Title: Rasgrp2 RAS guanyl-releasing protein 2, Rattus norvegicus [P0C643]

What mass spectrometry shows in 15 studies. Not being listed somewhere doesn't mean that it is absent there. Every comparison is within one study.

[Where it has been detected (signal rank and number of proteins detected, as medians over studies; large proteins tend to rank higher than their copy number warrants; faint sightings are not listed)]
blood	#370 of 1400 (1 study)
spleen	#1200 of 2600 (1 study)
cortical neurons	#1600 of 4700 (1 study)
nucleus accumbens	#2300 of 5900 (2 studies, 2000 to 2600)
thymus	#2100 of 3800 (1 study)
brain	#2600 of 5700 (2 studies, 1000 to 4300)
lateral septum	#2400 of 3800 (1 study)
frontal cortex	#3800 of 6700 (1 study)
spinal cord	#3800 of 6000 (2 studies, 2900 to 4700)
glomerulus	#4100 of 6200 (1 study)
hippocampus	#4800 of 8500 (2 studies, 4100 to 5500)